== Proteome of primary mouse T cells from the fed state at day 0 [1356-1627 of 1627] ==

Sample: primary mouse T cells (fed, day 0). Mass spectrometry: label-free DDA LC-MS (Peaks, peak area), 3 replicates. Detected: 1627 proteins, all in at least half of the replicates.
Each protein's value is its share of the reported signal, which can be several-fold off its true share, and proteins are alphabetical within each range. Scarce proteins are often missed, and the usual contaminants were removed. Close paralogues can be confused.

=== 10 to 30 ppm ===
Symbol	Protein id	Description
Ak3	Q9WTP7	GTP:AMP phosphotransferase AK3, mitochondrial
Akap13	E9Q394	A-kinase anchor protein 13
Akr7a2	Q8CG76	Aflatoxin B1 aldehyde reductase member 2
Aldh3a2	P47740	Aldehyde dehydrogenase family 3 member A2
Aldh4a1	Q8CHT0	Delta-1-pyrroline-5-carboxylate dehydrogenase, mitochondrial
Arcn1	Q5XJY5	Coatomer subunit delta
Arfgap2	Q99K28	ADP-ribosylation factor GTPase-activating protein 2
Asah1	Q9WV54	Acid ceramidase
Atp1a4	Q9WV27	Sodium/potassium-transporting ATPase subunit alpha-4
Babam2	Q8K3W0	BRISC and BRCA1-A complex member 2
Bag6	Q9Z1R2	Large proline-rich protein BAG6
Bcl2l13	P59017	Bcl-2-like protein 13
Cfdp1	O88271	Craniofacial development protein 1
Coro1c	Q9WUM4	Coronin-1C
Cpsf1	Q9EPU4	Cleavage and polyadenylation specificity factor subunit 1
Eef1e1	Q9D1M4	Eukaryotic translation elongation factor 1 epsilon-1
Ehd1	Q9WVK4	EH domain-containing protein 1
Eif1	P48024	Eukaryotic translation initiation factor 1
Eps15l1	Q60902	Epidermal growth factor receptor substrate 15-like 1
Gatad2a	Q8CHY6	Transcriptional repressor p66 alpha
Gcn1	E9PVA8	Stalled ribosome sensor GCN1
Glrx5	Q80Y14	Glutaredoxin-related protein 5, mitochondrial
Gorasp2	Q99JX3	Golgi reassembly-stacking protein 2
Gpx4	O70325	Phospholipid hydroperoxide glutathione peroxidase GPX4
Gsk3a	Q2NL51	Glycogen synthase kinase-3 alpha
Isg20l2	Q3U1G5	Interferon-stimulated 20 kDa exonuclease-like 2
Larp1	Q6ZQ58	La-related protein 1
Letm1	Q9Z2I0	Mitochondrial proton/calcium exchanger protein
Mbd2	Q9Z2E1	Methyl-CpG-binding domain protein 2
Mki67	E9PVX6	Proliferation marker protein Ki-67
Mrto4	Q9D0I8	mRNA turnover protein 4 homolog
Nae1	Q8VBW6	NEDD8-activating enzyme E1 regulatory subunit
Nceh1	Q8BLF1	Neutral cholesterol ester hydrolase 1
Ncoa5	Q91W39	Nuclear receptor coactivator 5
Nek7	Q9ES74	Serine/threonine-protein kinase Nek7
Nxf1	Q99JX7	Nuclear RNA export factor 1
Pdcd11	Q6NS46	Protein RRP5 homolog
Pdlim5	Q8CI51	PDZ and LIM domain protein 5
Pgam2	O70250	Phosphoglycerate mutase 2
Pgrmc2	Q80UU9	Membrane-associated progesterone receptor component 2
Phf6	Q9D4J7	PHD finger protein 6
Pin4	Q9CWW6	Peptidyl-prolyl cis-trans isomerase NIMA-interacting 4
Plaa	P27612	Phospholipase A-2-activating protein
Por	P37040	NADPH--cytochrome P450 reductase
Psmd6	Q99JI4	26S proteasome non-ATPase regulatory subunit 6
Ptges3	Q9R0Q7	Prostaglandin E synthase 3
Qtrt1	Q9JMA2	Queuine tRNA-ribosyltransferase catalytic subunit 1
Rap2c	Q8BU31	Ras-related protein Rap-2c
Rsu1	Q01730	Ras suppressor protein 1
Sar1a	P36536	Small COPII coat GTPase SAR1A
Snap23	O09044	Synaptosomal-associated protein 23
Snap29	Q9ERB0	Synaptosomal-associated protein 29
Snx1	Q9WV80	Sorting nexin-1
Tes	P47226	Testin
Tiprl	Q8BH58	TIP41-like protein
Tmed5	Q9CXE7	Transmembrane emp24 domain-containing protein 5
Tomm40	Q9QYA2	Mitochondrial import receptor subunit TOM40 homolog
Trnt1	Q8K1J6	CCA tRNA nucleotidyltransferase 1, mitochondrial
Ube2v2	Q9D2M8	Ubiquitin-conjugating enzyme E2 variant 2
Uchl5	Q9WUP7	Ubiquitin carboxyl-terminal hydrolase isozyme L5
Vapb	Q9QY76	Vesicle-associated membrane protein-associated protein B
Wdr12	Q9JJA4	Ribosome biogenesis protein WDR12

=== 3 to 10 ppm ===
Gene name	Accession	Protein
Aarsd1	Q3THG9	Alanyl-tRNA editing protein Aarsd1
Acot2	Q9QYR9	Acyl-coenzyme A thioesterase 2, mitochondrial
Acsl5	Q8JZR0	Long-chain-fatty-acid--CoA ligase 5
Actl6b	Q99MR0	Actin-like protein 6B
Adnp	Q9Z103	Activity-dependent neuroprotector homeobox protein
Agk	Q9ESW4	Acylglycerol kinase, mitochondrial
Akap8	Q9DBR0	A-kinase anchor protein 8
Aldh18a1	Q9Z110	Delta-1-pyrroline-5-carboxylate synthase
Ap2a1	P17426	AP-2 complex subunit alpha-1
Ap3d1	O54774	AP-3 complex subunit delta-1
Arhgef18	Q6P9R4	Rho guanine nucleotide exchange factor 18
Arid1a	A2BH40	AT-rich interactive domain-containing protein 1A
Armt1	A6H630	Damage-control phosphatase ARMT1
Arrb2	Q91YI4	Beta-arrestin-2
Asl	Q91YI0	Argininosuccinate lyase
Atad3a	Q925I1	ATPase family AAA domain-containing protein 3A
Blmh	Q8R016	Bleomycin hydrolase
Bop1	P97452	Ribosome biogenesis protein BOP1
Camk2d	Q6PHZ2	Calcium/calmodulin-dependent protein kinase type II subunit delta
Cdkn1b	P46414	Cyclin-dependent kinase inhibitor 1B
Cebpz	P53569	CCAAT/enhancer-binding protein zeta
Chmp2a	Q9DB34	Charged multivesicular body protein 2a
Ckb	Q04447	Creatine kinase B-type
Clta	O08585	Clathrin light chain A
Cops7a	Q9CZ04	COP9 signalosome complex subunit 7a
Cox6b1	P56391	Cytochrome c oxidase subunit 6B1
Ctdp1	Q7TSG2	RNA polymerase II subunit A C-terminal domain phosphatase
Ctps2	P70303	CTP synthase 2
Ctss	O70370	Cathepsin S
Cyth1	Q9QX11	Cytohesin-1
Dcp1a	Q91YD3	mRNA-decapping enzyme 1A
Dctn1	O08788	Dynactin subunit 1
Dctn4	Q8CBY8	Dynactin subunit 4
Ddx27	Q921N6	Probable ATP-dependent RNA helicase DDX27
Ddx52	Q8K301	Probable ATP-dependent RNA helicase DDX52
Def6	Q8C2K1	Differentially expressed in FDCP 6
Dgka	O88673	Diacylglycerol kinase alpha
Diaph1	O08808	Protein diaphanous homolog 1
Dnm3	Q8BZ98	Dynamin-3
Dock10	Q8BZN6	Dedicator of cytokinesis protein 10
Dync1li1	Q8R1Q8	Cytoplasmic dynein 1 light intermediate chain 1
Edc4	Q3UJB9	Enhancer of mRNA-decapping protein 4
Eefsec	Q9JHW4	Selenocysteine-specific elongation factor
Eif2b1	Q99LC8	Translation initiation factor eIF2B subunit alpha
Eif4g2	Q62448	Eukaryotic translation initiation factor 4 gamma 2
Elac2	Q80Y81	Zinc phosphodiesterase ELAC protein 2
Elmo2	Q8BHL5	Engulfment and cell motility protein 2
Eno3	P21550	Beta-enolase
Eps15	P42567	Epidermal growth factor receptor substrate 15
Ero1a	Q8R180	ERO1-like protein alpha
Erp44	Q9D1Q6	Endoplasmic reticulum resident protein 44
Ethe1	Q9DCM0	Persulfide dioxygenase ETHE1, mitochondrial
Exosc5	Q9CRA8	Exosome complex component RRP46
Flnb	Q80X90	Filamin-B
Foxp1	P58462	Forkhead box protein P1
G6pd2	P97324	Glucose-6-phosphate 1-dehydrogenase 2
Get3	O54984	ATPase GET3
Gfpt1	P47856	Glutamine--fructose-6-phosphate aminotransferase [isomerizing] 1
Gfus	P23591	GDP-L-fucose synthase
Git2	Q9JLQ2	ARF GTPase-activating protein GIT2
Gmppb	Q8BTZ7	Mannose-1-phosphate guanylyltransferase catalytic subunit beta
Gnl3	Q8CI11	Guanine nucleotide-binding protein-like 3
Grk6	O70293	G protein-coupled receptor kinase 6
Gtf2b	P62915	Transcription initiation factor IIB
Gvin1	Q80SU7	Interferon-induced very large GTPase 1
H2bc1	P70696	Histone H2B type 1-A
Hdac2	P70288	Histone deacetylase 2
Hibadh	Q99L13	3-hydroxyisobutyrate dehydrogenase, mitochondrial
Hmox1	P14901	Heme oxygenase 1
Hmox2	O70252	Heme oxygenase 2
Hpf1	Q8CFE2	Histone PARylation factor 1
Hspa14	Q99M31	Heat shock 70 kDa protein 14
Huwe1	Q7TMY8	E3 ubiquitin-protein ligase HUWE1
Iah1	Q9DB29	Isoamyl acetate-hydrolyzing esterase 1 homolog
Iars2	Q8BIJ6	Isoleucine--tRNA ligase, mitochondrial
Ide	Q9JHR7	Insulin-degrading enzyme
Ifit1	Q64282	Antiviral innate immune response effector IFIT1
Ik	Q9Z1M8	Protein Red
Imp4	Q8VHZ7	U3 small nucleolar ribonucleoprotein protein IMP4
Impdh1	P50096	Inosine-5'-monophosphate dehydrogenase 1
Inpp1	P49442	Inositol polyphosphate 1-phosphatase
Ipcef1	Q5DU31	Interactor protein for cytohesin exchange factors 1
Ipo4	Q8VI75	Importin-4
Ipo5	Q8BKC5	Importin-5
Jak1	P52332	Tyrosine-protein kinase JAK1
Kif5c	P28738	Kinesin heavy chain isoform 5C
Kpna4	O35343	Importin subunit alpha-3
Krt19	P19001	Keratin, type I cytoskeletal 19
Lars1	Q8BMJ2	Leucine--tRNA ligase, cytoplasmic
Lonp1	Q8CGK3	Lon protease homolog, mitochondrial
Macf1	Q9QXZ0	Microtubule-actin cross-linking factor 1, isoforms 1/2/3/4
Manba	Q8K2I4	Beta-mannosidase
Max	P28574	Protein max
Mettl26	Q9DCS2	Methyltransferase-like 26
Msh2	P43247	DNA mismatch repair protein Msh2
Msra	Q9D6Y7	Mitochondrial peptide methionine sulfoxide reductase
Mta1	Q8K4B0	Metastasis-associated protein MTA1
Mtdh	Q80WJ7	Protein LYRIC
Myo1e	E9Q634	Unconventional myosin-Ie
Ncbp3	Q8BZR9	Nuclear cap-binding protein subunit 3
Ndufb4	Q9CQC7	NADH dehydrogenase [ubiquinone] 1 beta subcomplex subunit 4
Nop10	Q9CQS2	H/ACA ribonucleoprotein complex subunit 3
Nrf1	Q9WU00	Nuclear respiratory factor 1
Nudt16l1	Q8VHN8	Tudor-interacting repair regulator protein
Nudt3	Q9JI46	Diphosphoinositol polyphosphate phosphohydrolase 1
Nup107	Q8BH74	Nuclear pore complex protein Nup107
Nup58	Q8R332	Nucleoporin p58/p45
Oas3	Q8VI93	2'-5'-oligoadenylate synthase 3
Ogt	Q8CGY8	UDP-N-acetylglucosamine--peptide N-acetylglucosaminyltransferase 110 kDa subunit
Oxsr1	Q6P9R2	Serine/threonine-protein kinase OSR1
Pacsin1	Q61644	Protein kinase C and casein kinase substrate in neurons protein 1
Padi2	Q08642	Protein-arginine deiminase type-2
Pafah1b2	Q61206	Platelet-activating factor acetylhydrolase IB subunit alpha2
Pbdc1	Q9D0B6	Protein PBDC1
Pcca	Q91ZA3	Propionyl-CoA carboxylase alpha chain, mitochondrial
Pdk1	Q8BFP9	[Pyruvate dehydrogenase (acetyl-transferring)] kinase isozyme 1, mitochondrial
Pdxk	Q8K183	Pyridoxal kinase
Pfdn1	Q9CWM4	Prefoldin subunit 1
Pik3r1	P26450	Phosphatidylinositol 3-kinase regulatory subunit alpha
Pip4k2b	Q80XI4	Phosphatidylinositol 5-phosphate 4-kinase type-2 beta
Plbd1	Q8VCI0	Phospholipase B-like 1
Plcg1	Q62077	1-phosphatidylinositol 4,5-bisphosphate phosphodiesterase gamma-1
Pno1	Q9CPS7	RNA-binding protein PNO1
Pold1	P52431	DNA polymerase delta catalytic subunit
Pold3	Q9EQ28	DNA polymerase delta subunit 3
Pole3	Q9JKP7	DNA polymerase epsilon subunit 3
Polr2h	Q923G2	DNA-directed RNA polymerases I, II, and III subunit RPABC3
Ppa2	Q91VM9	Inorganic pyrophosphatase 2, mitochondrial
Ppm1b	P36993	Protein phosphatase 1B
Ppp1r12a	Q9DBR7	Protein phosphatase 1 regulatory subunit 12A
Ppp1r8	Q8R3G1	Nuclear inhibitor of protein phosphatase 1
Ppp4r3a	Q6P2K6	Serine/threonine-protein phosphatase 4 regulatory subunit 3A
Ppp5c	Q60676	Serine/threonine-protein phosphatase 5
Prps1	Q9D7G0	Ribose-phosphate pyrophosphokinase 1
Prpsap1	Q9D0M1	Phosphoribosyl pyrophosphate synthase-associated protein 1
Pum3	Q8BKS9	Pumilio homolog 3
Pus1	Q9WU56	Pseudouridylate synthase 1 homolog
Rab35	Q6PHN9	Ras-related protein Rab-35
Rab8a	P55258	Ras-related protein Rab-8A
Rab8b	P61028	Ras-related protein Rab-8B
Rabif	Q91X96	Guanine nucleotide exchange factor MSS4
Rad23a	P54726	UV excision repair protein RAD23 homolog A
Rae1	Q8C570	mRNA export factor
Rbm15	Q0VBL3	RNA-binding protein 15
Rfc2	Q9WUK4	Replication factor C subunit 2
Rhoq	Q8R527	Rho-related GTP-binding protein RhoQ
Ripk1	Q60855	Receptor-interacting serine/threonine-protein kinase 1
Ripor2	Q80U16	Rho family-interacting cell polarization regulator 2
Rrbp1	Q99PL5	Ribosome-binding protein 1
Rrp1b	Q91YK2	Ribosomal RNA processing protein 1 homolog B
Rtf1	A2AQ19	RNA polymerase-associated protein RTF1 homolog
Scfd1	Q8BRF7	Sec1 family domain-containing protein 1
Seh1l	Q8R2U0	Nucleoporin SEH1
Serpinb1a	Q9D154	Leukocyte elastase inhibitor A
Sh2d1a	O88890	SH2 domain-containing protein 1A
Sh3bgrl	Q9JJU8	Adapter Sh3bgrl
Slc3a2	P10852	Amino acid transporter heavy chain SLC3A2
Slc7a5	Q9Z127	Large neutral amino acids transporter small subunit 1
Spn	P15702	Leukosialin
Sra1	Q80VJ2	Steroid receptor RNA activator 1
Srp54	P14576	Signal recognition particle subunit SRP54
Srprb	P47758	Signal recognition particle receptor subunit beta
Ssu72	Q9CY97	RNA polymerase II subunit A C-terminal domain phosphatase SSU72
Stk38	Q91VJ4	Serine/threonine-protein kinase 38
Stoml2	Q99JB2	Stomatin-like protein 2, mitochondrial
Stxbp2	Q64324	Syntaxin-binding protein 2
Synj2bp	Q9D6K5	Synaptojanin-2-binding protein
Tbc1d15	Q9CXF4	TBC1 domain family member 15
Tbl3	Q8C4J7	Transducin beta-like protein 3
TCB1_MOUSE	P01852	T-cell receptor beta-1 chain C region
Thoc6	Q5U4D9	THO complex subunit 6 homolog
Thumpd2	Q9CZB3	U6 snRNA (guanine-N(2))-methyltransferase THUMPD2
Tmem33	Q9CR67	Transmembrane protein 33
Tradd	Q3U0V2	Tumor necrosis factor receptor type 1-associated DEATH domain protein
Tsnax	Q9QZE7	Translin-associated protein X
Uba6	Q8C7R4	Ubiquitin-like modifier-activating enzyme 6
Ubxn1	Q922Y1	UBX domain-containing protein 1
Usp15	Q8R5H1	Ubiquitin carboxyl-terminal hydrolase 15
Usp39	Q3TIX9	Ubiquitin carboxyl-terminal hydrolase 39
Vwa5a	Q99KC8	von Willebrand factor A domain-containing protein 5A
Wdr18	Q4VBE8	WD repeat-containing protein 18
Wdr3	Q8BHB4	WD repeat-containing protein 3
Wdr46	Q9Z0H1	WD repeat-containing protein 46
Xab2	Q9DCD2	Pre-mRNA-splicing factor SYF1
Ythdf2	Q91YT7	YTH domain-containing family protein 2
Zc3h14	Q8BJ05	Zinc finger CCCH domain-containing protein 14
Znf512	Q69Z99	Zinc finger protein 512

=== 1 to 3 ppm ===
Gene	Accession	Description
Acot10	Q32MW3	Acyl-coenzyme A thioesterase 10, mitochondrial
Arhgef2	Q60875	Rho guanine nucleotide exchange factor 2
Arid1b	E9Q4N7	AT-rich interactive domain-containing protein 1B
Arl1	P61211	ADP-ribosylation factor-like protein 1
Ccdc22	Q9JIG7	Coiled-coil domain-containing protein 22
Cpne3	Q8BT60	Copine-3
Czib	Q8BHG2	CXXC motif containing zinc binding protein
Dimt1	Q9D0D4	Dimethyladenosine transferase
Eif5b	Q05D44	Eukaryotic translation initiation factor 5B
Gna13	P27601	Guanine nucleotide-binding protein subunit alpha-13
Itgb7	P26011	Integrin beta-7
Kdm2a	P59997	Lysine-specific demethylase 2A
Las1l	A2BE28	Ribosomal biogenesis protein LAS1L
Luc7l	Q9CYI4	Putative RNA-binding protein Luc7-like 1
Ly9	Q01965	T-lymphocyte surface antigen Ly-9
Lyar	Q08288	Cell growth-regulating nucleolar protein
Manf	Q9CXI5	Mesencephalic astrocyte-derived neurotrophic factor
Nampt	Q99KQ4	Nicotinamide phosphoribosyltransferase
Prrc2c	Q3TLH4	Protein PRRC2C
Rps6ka1	P18653	Ribosomal protein S6 kinase alpha-1
Smad3	Q8BUN5	Mothers against decapentaplegic homolog 3
Tnfaip8	Q921Z5	Tumor necrosis factor alpha-induced protein 8
Xpo5	Q924C1	Exportin-5